Mus musculus Serpini2 Serpin I2

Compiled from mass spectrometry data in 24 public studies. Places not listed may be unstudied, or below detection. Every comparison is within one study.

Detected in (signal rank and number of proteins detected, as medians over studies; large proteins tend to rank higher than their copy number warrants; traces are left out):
  pancreas	no. 74 of 1800 (6 studies, 30 to 190)
  cecal contents (microbial community with Mus musculus)	no. 490 of 1800 (1 study)
  feces (microbial community with Mus musculus)	no. 320 of 750 (1 study)
  pancreatic epithelial cells	no. 1200 of 5400 (1 study)
  pancreatic islets	no. 2400 of 5700 (4 studies, 900 to 4500)
  intestine	no. 2700 of 6000 (4 studies, 290 to 4800)
  colon (Mus musculus with Citrobacter rodentium)	no. 2400 of 4700 (1 study)
  spleen	no. 3400 of 7100 (4 studies, 470 to 5400)
  thalamus	no. 5300 of 8800 (1 study)

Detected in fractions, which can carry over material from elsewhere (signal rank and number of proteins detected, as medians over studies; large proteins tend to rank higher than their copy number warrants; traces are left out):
  pancreas, peptide fraction (molecular weight cut-off filtrate)	no. 74 of 510 (1 study)
  pancreas, soluble fraction	no. 380 of 4000 (1 study)

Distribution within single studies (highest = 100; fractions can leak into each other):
  liver 100, brain 14, kidney 13

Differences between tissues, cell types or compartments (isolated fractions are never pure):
  liver vs brain [Mus musculus]: 7.2x higher (n=2)